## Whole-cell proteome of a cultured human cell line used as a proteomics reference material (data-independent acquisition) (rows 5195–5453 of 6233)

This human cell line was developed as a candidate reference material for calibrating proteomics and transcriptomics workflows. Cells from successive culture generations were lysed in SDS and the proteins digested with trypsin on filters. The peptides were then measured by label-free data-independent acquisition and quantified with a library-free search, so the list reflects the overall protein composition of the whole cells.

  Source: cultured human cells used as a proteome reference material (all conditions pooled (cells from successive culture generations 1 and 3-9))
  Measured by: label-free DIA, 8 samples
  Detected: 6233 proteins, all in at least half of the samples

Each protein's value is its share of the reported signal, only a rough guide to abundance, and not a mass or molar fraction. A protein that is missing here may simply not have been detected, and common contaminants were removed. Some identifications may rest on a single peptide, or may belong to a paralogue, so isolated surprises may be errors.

METTL5 (rRNA N(6)-adenosine-methyltransferase METTL5): 8.8 ppm; TSEN54 (tRNA-splicing endonuclease subunit Sen54): 8.8 ppm; RIMOC1 (RAB7A-interacting MON1-CCZ1 complex subunit 1): 8.8 ppm; MACROH2A2 (Core histone macro-H2A.2): 8.8 ppm; WARS2 (Tryptophan--tRNA ligase, mitochondrial): 8.8 ppm; GPT2 (Alanine aminotransferase 2): 8.8 ppm; MTMR11 (Myotubularin-related protein 11): 8.8 ppm; SLC29A1 (Equilibrative nucleoside transporter 1): 8.8 ppm; C19orf25 (UPF0449 protein C19orf25): 8.8 ppm; ABCB11 (Bile salt export pump): 8.8 ppm; SYNRG (Synergin gamma): 8.8 ppm; MAEA (E3 ubiquitin-protein transferase MAEA): 8.8 ppm; CCDC71L (Coiled-coil domain-containing protein 71L): 8.7 ppm; NCAPH2 (Condensin-2 complex subunit H2): 8.7 ppm; SPDL1 (Protein Spindly): 8.7 ppm; SAT2 (Thialysine N-epsilon-acetyltransferase): 8.7 ppm; PLEKHM1 (Pleckstrin homology domain-containing family M member 1): 8.7 ppm; ERN1 (Serine/threonine-protein kinase/endoribonuclease IRE1): 8.7 ppm; ZNF830 (Zinc finger protein 830): 8.7 ppm; DNAJB14 (DnaJ homolog subfamily B member 14): 8.7 ppm; CDK13 (Cyclin-dependent kinase 13): 8.7 ppm; CBL (E3 ubiquitin-protein ligase CBL): 8.6 ppm; MARK3 (MAP/microtubule affinity-regulating kinase 3): 8.6 ppm; LENG9 (Leukocyte receptor cluster member 9): 8.6 ppm; SMIM12 (Small integral membrane protein 12): 8.6 ppm; SYF2 (Pre-mRNA-splicing factor SYF2): 8.6 ppm; POP4 (Ribonuclease P protein subunit p29): 8.6 ppm; NAT1 (Arylamine N-acetyltransferase 1): 8.6 ppm; NRBF2 (Nuclear receptor-binding factor 2): 8.6 ppm.
PTPRF (Receptor-type tyrosine-protein phosphatase F): 8.6 ppm; NDRG4 (Protein NDRG4): 8.6 ppm; CHML (Rab proteins geranylgeranyltransferase component A 2): 8.6 ppm; REEP3 (Receptor expression-enhancing protein 3): 8.6 ppm; DLGAP5 (Disks large-associated protein 5): 8.6 ppm; RMC1 (Regulator of MON1-CCZ1 complex): 8.5 ppm; PDZD8 (PDZ domain-containing protein 8): 8.5 ppm; HPD (4-hydroxyphenylpyruvate dioxygenase): 8.5 ppm; ARID2 (AT-rich interactive domain-containing protein 2): 8.5 ppm; BCL3 (B-cell lymphoma 3 protein): 8.5 ppm; ZC3HAV1L (Zinc finger CCCH-type antiviral protein 1-like): 8.5 ppm; HSD17B14 (L-fucose dehydrogenase): 8.5 ppm; PPIL2 (RING-type E3 ubiquitin-protein ligase PPIL2): 8.5 ppm; MROH1 (Maestro heat-like repeat-containing protein family member 1): 8.5 ppm; ZDHHC5 (Palmitoyltransferase ZDHHC5): 8.5 ppm; INTS5 (Integrator complex subunit 5): 8.5 ppm; DUS2 (tRNA-dihydrouridine(20) synthase [NAD(P)+]-like): 8.5 ppm; FCHO2 (F-BAR domain only protein 2): 8.5 ppm; TTC39C (Tetratricopeptide repeat protein 39C): 8.5 ppm; RAB2B (Ras-related protein Rab-2B): 8.5 ppm; SERINC3 (Serine incorporator 3): 8.5 ppm; CHCHD7 (Coiled-coil-helix-coiled-coil-helix domain-containing protein 7): 8.5 ppm; ISCA1 (Iron-sulfur cluster assembly 1 homolog, mitochondrial): 8.5 ppm; FBLN1 (Fibulin-1): 8.4 ppm; SLC20A1 (Sodium-dependent phosphate transporter 1): 8.4 ppm; RNASEH2C (Ribonuclease H2 subunit C): 8.4 ppm; CTNNBIP1 (Beta-catenin-interacting protein 1): 8.4 ppm; NRDE2 (Nuclear exosome regulator NRDE2): 8.4 ppm; CASP4 (Caspase-4): 8.4 ppm.
MED13 (Mediator of RNA polymerase II transcription subunit 13): 8.4 ppm; KCMF1 (E3 ubiquitin-protein ligase KCMF1): 8.4 ppm; MKRN2 (E3 ubiquitin-protein ligase makorin-2): 8.4 ppm; TSEN2 (tRNA-splicing endonuclease subunit Sen2): 8.4 ppm; ZDHHC13 (Palmitoyltransferase ZDHHC13): 8.4 ppm; RIN1 (Ras and Rab interactor 1): 8.4 ppm; RBCK1 (RanBP-type and C3HC4-type zinc finger-containing protein 1): 8.3 ppm; NRGN (Neurogranin): 8.3 ppm; PARP16 (Protein mono-ADP-ribosyltransferase PARP16): 8.3 ppm; USP13 (Ubiquitin carboxyl-terminal hydrolase 13): 8.3 ppm; RBPJ (Recombining binding protein suppressor of hairless): 8.3 ppm; ACP5 (Tartrate-resistant acid phosphatase type 5): 8.3 ppm; GEMIN8 (Gem-associated protein 8): 8.3 ppm; NDUFAF1 (Complex I intermediate-associated protein 30, mitochondrial): 8.3 ppm; PRXL2C (Peroxiredoxin-like 2C): 8.3 ppm; ACSM3 (Acyl-coenzyme A synthetase ACSM3, mitochondrial): 8.3 ppm; GM2A (Ganglioside GM2 activator): 8.3 ppm; ABHD4 ((Lyso)-N-acylphosphatidylethanolamine lipase): 8.3 ppm; TIMM17A (Mitochondrial import inner membrane translocase subunit Tim17-A): 8.3 ppm; RNF220 (E3 ubiquitin-protein ligase RNF220): 8.3 ppm; YPEL5 (Protein yippee-like 5): 8.3 ppm; FIBP (Acidic fibroblast growth factor intracellular-binding protein): 8.2 ppm; HERC2 (E3 ubiquitin-protein ligase HERC2): 8.2 ppm; GLT8D1 (Glycosyltransferase 8 domain-containing protein 1): 8.2 ppm; BMI1 (Polycomb complex protein BMI-1): 8.2 ppm; MON1B (Vacuolar fusion protein MON1 homolog B): 8.2 ppm; INPP4A (Inositol polyphosphate-4-phosphatase type I A): 8.2 ppm; SPEN (Msx2-interacting protein): 8.2 ppm; BOLA3 (BolA-like protein 3): 8.2 ppm.
RAPGEF2 (Rap guanine nucleotide exchange factor 2): 8.2 ppm; DSN1 (Kinetochore-associated protein DSN1 homolog): 8.2 ppm; RHPN2 (Rhophilin-2): 8.1 ppm; OCLN (Occludin): 8.1 ppm; VPS36 (Vacuolar protein-sorting-associated protein 36): 8.1 ppm; TFE3 (Transcription factor E3): 8.1 ppm; CHD8 (Chromodomain-helicase-DNA-binding protein 8): 8.1 ppm; ANKRD28 (Serine/threonine-protein phosphatase 6 regulatory ankyrin repeat subunit A): 8.1 ppm; GAGE12B/GAGE12H/GAGE12J/… (G antigen 12B/C/D/E): 8.1 ppm; ALG6 (Dolichyl pyrophosphate Man9GlcNAc2 alpha-1,3-glucosyltransferase): 8.1 ppm; MAFF (Transcription factor MafF): 8.1 ppm; BIRC2 (Baculoviral IAP repeat-containing protein 2): 8.1 ppm; DEGS1 (Sphingolipid delta(4)-desaturase DES1): 8.1 ppm; TUBGCP3 (Gamma-tubulin complex component 3): 8.1 ppm; MRPL32 (Large ribosomal subunit protein bL32m): 8.1 ppm; ACTR5 (Actin-related protein 5): 8.1 ppm; RIOK2 (Serine/threonine-protein kinase RIO2): 8.1 ppm; CLCN3 (H(+)/Cl(-) exchange transporter 3): 8.1 ppm; RXRB (Retinoic acid receptor RXR-beta): 8.1 ppm; SH3BGRL2 (SH3 domain-binding glutamic acid-rich-like protein 2): 8.1 ppm; PTPRJ (Receptor-type tyrosine-protein phosphatase eta): 8.1 ppm; POMK (Protein O-mannose kinase): 8.1 ppm; LRRC14 (Leucine-rich repeat-containing protein 14): 8 ppm; RBMXL1 (RNA binding motif protein, X-linked-like-1): 8 ppm; DNAJC12 (DnaJ homolog subfamily C member 12): 8 ppm; SPON2 (Spondin-2): 8 ppm; ANAPC10 (Anaphase-promoting complex subunit 10): 8 ppm; NSMCE1 (Non-structural maintenance of chromosomes element 1 homolog): 8 ppm; INTS6 (Integrator complex subunit 6): 8 ppm.
TMEM222 (Transmembrane protein 222): 8 ppm; ARL2BP (ADP-ribosylation factor-like protein 2-binding protein): 8 ppm; CLCN4/CLCN5 (H(+)/Cl(-) exchange transporter 4): 8 ppm; DNAJB9 (DnaJ homolog subfamily B member 9): 8 ppm; MT-ND5 (NADH-ubiquinone oxidoreductase chain 5): 8 ppm; ARHGEF6 (Rho guanine nucleotide exchange factor 6): 8 ppm; SFXN5 (Sideroflexin-5): 8 ppm; DOLK (Dolichol kinase): 8 ppm; KYAT1 (Kynurenine--oxoglutarate transaminase 1): 8 ppm; RREB1 (Ras-responsive element-binding protein 1): 7.9 ppm; RAB6B (Ras-related protein Rab-6B): 7.9 ppm; ARHGAP26 (Rho GTPase-activating protein 26): 7.9 ppm; FBXO30 (F-box only protein 30): 7.9 ppm; PPP1R12C (Protein phosphatase 1 regulatory subunit 12C): 7.9 ppm; BNIP2 (BCL2/adenovirus E1B 19 kDa protein-interacting protein 2): 7.9 ppm; YAF2 (YY1-associated factor 2): 7.9 ppm; NMES1 (Normal mucosa of esophagus-specific gene 1 protein): 7.9 ppm; RNASEH2A (Ribonuclease H2 subunit A): 7.9 ppm; POMGNT2 (Protein O-linked-mannose beta-1,4-N-acetylglucosaminyltransferase 2): 7.9 ppm; MUL1 (Mitochondrial ubiquitin ligase activator of NFKB 1): 7.9 ppm; STAT5B (Signal transducer and activator of transcription 5B): 7.9 ppm; POM121 (Nuclear envelope pore membrane protein POM 121): 7.9 ppm; PIK3C2B (Phosphatidylinositol 4-phosphate 3-kinase C2 domain-containing subunit beta): 7.9 ppm; IPO13 (Importin-13): 7.9 ppm; ERCC4 (DNA repair endonuclease XPF): 7.8 ppm; DICER1 (Endoribonuclease Dicer): 7.8 ppm; PRKACB (cAMP-dependent protein kinase catalytic subunit beta): 7.8 ppm; ZNF217 (Zinc finger protein 217): 7.8 ppm; TRAF6 (TNF receptor-associated factor 6): 7.8 ppm.
SMPD1 (Sphingomyelin phosphodiesterase): 7.8 ppm; VPS41 (Vacuolar protein sorting-associated protein 41 homolog): 7.8 ppm; PTEN (Phosphatidylinositol 3,4,5-trisphosphate 3-phosphatase and dual-specificity protein phosphatase PTEN): 7.8 ppm; PATJ (InaD-like protein): 7.8 ppm; MED21 (Mediator of RNA polymerase II transcription subunit 21): 7.8 ppm; LEPROTL1 (Leptin receptor overlapping transcript-like 1): 7.8 ppm; UBE3B (Ubiquitin-protein ligase E3B): 7.8 ppm; ADAM17 (Disintegrin and metalloproteinase domain-containing protein 17): 7.8 ppm; DUS1L (tRNA-dihydrouridine(16/17) synthase [NAD(P)(+)]-like): 7.8 ppm; MANBAL (Protein MANBAL): 7.8 ppm; MOB3A (MOB kinase activator 3A): 7.8 ppm; STX18 (Syntaxin-18): 7.8 ppm; TBP (TATA-box-binding protein): 7.8 ppm; KIAA0930 (Uncharacterized protein KIAA0930): 7.7 ppm; NCOA6 (Nuclear receptor coactivator 6): 7.7 ppm; FAR2 (Fatty acyl-CoA reductase 2): 7.7 ppm; PDP1 ([Pyruvate dehydrogenase [acetyl-transferring]]-phosphatase 1, mitochondrial): 7.7 ppm; NR2C2 (Nuclear receptor subfamily 2 group C member 2): 7.7 ppm; ALG10/ALG10B (Dol-P-Glc:Glc(2)Man(9)GlcNAc(2)-PP-Dol alpha-1,2-glucosyltransferase): 7.7 ppm; RFX1 (MHC class II regulatory factor RFX1): 7.7 ppm; FUT8 (Alpha-(1,6)-fucosyltransferase): 7.7 ppm; KAT2A (Histone acetyltransferase KAT2A): 7.7 ppm; METTL14 (N(6)-adenosine-methyltransferase non-catalytic subunit METTL14): 7.7 ppm; SLC31A1 (High affinity copper uptake protein 1): 7.7 ppm; TMEM63A (Mechanosensitive cation channel TMEM63A): 7.7 ppm; CACTIN (Splicing factor Cactin): 7.7 ppm; MCM3AP (Germinal-center associated nuclear protein): 7.7 ppm; WIPI2 (WD repeat domain phosphoinositide-interacting protein 2): 7.7 ppm; SNX33 (Sorting nexin-33): 7.7 ppm.
MED18 (Mediator of RNA polymerase II transcription subunit 18): 7.7 ppm; PMS2 (Mismatch repair endonuclease PMS2): 7.7 ppm; UTP11 (Probable U3 small nucleolar RNA-associated protein 11): 7.7 ppm; GPS2 (G protein pathway suppressor 2): 7.7 ppm; MAN1A2 (Mannosyl-oligosaccharide 1,2-alpha-mannosidase IB): 7.6 ppm; NAF1 (H/ACA ribonucleoprotein complex non-core subunit NAF1): 7.6 ppm; VSIG10L (V-set and immunoglobulin domain-containing protein 10-like): 7.6 ppm; STAP2 (Signal-transducing adaptor protein 2): 7.6 ppm; PAXBP1 (PAX3- and PAX7-binding protein 1): 7.6 ppm; TRIM24 (Transcription intermediary factor 1-alpha): 7.6 ppm; USF1 (Upstream stimulatory factor 1): 7.6 ppm; EOGT (EGF domain-specific O-linked N-acetylglucosamine transferase): 7.6 ppm; UBR7 (Putative E3 ubiquitin-protein ligase UBR7): 7.6 ppm; SETDB1 (Histone-lysine N-methyltransferase SETDB1): 7.6 ppm; DMAC2L (ATP synthase subunit s, mitochondrial): 7.6 ppm; ATP8B1 (Phospholipid-transporting ATPase IC): 7.6 ppm; SPINT1 (Kunitz-type protease inhibitor 1): 7.6 ppm; NRM (Nurim): 7.6 ppm; MKLN1 (Muskelin): 7.6 ppm; TLCD3A (TLC domain-containing protein 3A): 7.6 ppm; WLS (Protein wntless homolog): 7.6 ppm; NSRP1 (Nuclear speckle splicing regulatory protein 1): 7.5 ppm; KANK2 (KN motif and ankyrin repeat domain-containing protein 2): 7.5 ppm; FPGS (Folylpolyglutamate synthase, mitochondrial): 7.5 ppm; INPP5K (Inositol polyphosphate 5-phosphatase K): 7.5 ppm; RAB3D (Ras-related protein Rab-3D): 7.5 ppm; VWA8 (von Willebrand factor A domain-containing protein 8): 7.5 ppm; COQ5 (2-methoxy-6-polyprenyl-1,4-benzoquinol methylase, mitochondrial): 7.5 ppm; POLR3E (DNA-directed RNA polymerase III subunit RPC5): 7.5 ppm.
MSRA (Mitochondrial peptide methionine sulfoxide reductase): 7.5 ppm; PAG1 (Phosphoprotein associated with glycosphingolipid-enriched microdomains 1): 7.5 ppm; AFF4 (AF4/FMR2 family member 4): 7.5 ppm; MED29 (Mediator of RNA polymerase II transcription subunit 29): 7.5 ppm; BECN1 (Beclin-1): 7.5 ppm; CRYM (Ketimine reductase mu-crystallin): 7.5 ppm; PLEKHA1 (Pleckstrin homology domain-containing family A member 1): 7.5 ppm; ATG4A (Cysteine protease ATG4A): 7.4 ppm; MRPL51 (Large ribosomal subunit protein mL51): 7.4 ppm; NFYA (Nuclear transcription factor Y subunit alpha): 7.4 ppm; SLC35F2 (Solute carrier family 35 member F2): 7.4 ppm; TONSL (Tonsoku-like protein): 7.4 ppm; CMC4 (Cx9C motif-containing protein 4): 7.4 ppm; TNFRSF21 (Tumor necrosis factor receptor superfamily member 21): 7.4 ppm; PLA2G7 (Platelet-activating factor acetylhydrolase): 7.4 ppm; TNFRSF10A (Tumor necrosis factor receptor superfamily member 10A): 7.4 ppm; GMEB2 (Glucocorticoid modulatory element-binding protein 2): 7.4 ppm; SYTL4 (Synaptotagmin-like protein 4): 7.4 ppm; DHX32 (Putative pre-mRNA-splicing factor ATP-dependent RNA helicase DHX32): 7.4 ppm; MED13L (Mediator of RNA polymerase II transcription subunit 13-like): 7.4 ppm; STN1 (CST complex subunit STN1): 7.4 ppm; PIP4K2B (Phosphatidylinositol 5-phosphate 4-kinase type-2 beta): 7.4 ppm; MIEF1 (Mitochondrial dynamics protein MIEF1): 7.4 ppm; NDUFA4L2 (NADH dehydrogenase [ubiquinone] 1 alpha subcomplex subunit 4-like 2): 7.4 ppm; KIF16B (Kinesin-like protein KIF16B): 7.4 ppm; SPC25 (Kinetochore protein Spc25): 7.4 ppm; DPY19L4 (Probable C-mannosyltransferase DPY19L4): 7.4 ppm; GOLGA7 (Golgin subfamily A member 7): 7.4 ppm; AP5S1 (AP-5 complex subunit sigma-1): 7.4 ppm.
CBX4 (E3 SUMO-protein ligase CBX4): 7.4 ppm; ATXN3 (Ataxin-3): 7.4 ppm; ABHD17B (Alpha/beta hydrolase domain-containing protein 17B): 7.3 ppm; RNF14 (E3 ubiquitin-protein ligase RNF14): 7.3 ppm; IRAK2 (Interleukin-1 receptor-associated kinase-like 2): 7.3 ppm; TCEAL5/TCEAL3 (Transcription elongation factor A protein-like 5): 7.3 ppm; C5orf22 (UPF0489 protein C5orf22): 7.3 ppm; ARHGEF18 (Rho guanine nucleotide exchange factor 18): 7.3 ppm; NGLY1 (Peptide-N(4)-(N-acetyl-beta-glucosaminyl)asparagine amidase): 7.3 ppm; FYTTD1 (UAP56-interacting factor): 7.3 ppm; SLC27A3 (Long-chain fatty acid transport protein 3): 7.3 ppm; MINK1 (Misshapen-like kinase 1): 7.3 ppm; XYLB (Xylulose kinase): 7.3 ppm; GPSM1 (G-protein-signaling modulator 1): 7.3 ppm; DYNLT3 (Dynein light chain Tctex-type 3): 7.3 ppm; NABP1 (SOSS complex subunit B2): 7.2 ppm; KCT2 (Keratinocyte-associated transmembrane protein 2): 7.2 ppm; ATF1 (Cyclic AMP-dependent transcription factor ATF-1): 7.2 ppm; TRIM5 (Tripartite motif-containing protein 5): 7.2 ppm; SAAL1 (Protein SAAL1): 7.2 ppm; MASTL (Serine/threonine-protein kinase greatwall): 7.2 ppm; LGALS2 (Galectin-2): 7.2 ppm; POLA1 (DNA polymerase alpha catalytic subunit): 7.2 ppm; KIRREL1 (Kin of IRRE-like protein 1): 7.2 ppm; DMXL2 (DmX-like protein 2): 7.2 ppm; LTBR (Tumor necrosis factor receptor superfamily member 3): 7.2 ppm; SRA1 (Steroid receptor RNA activator 1): 7.2 ppm.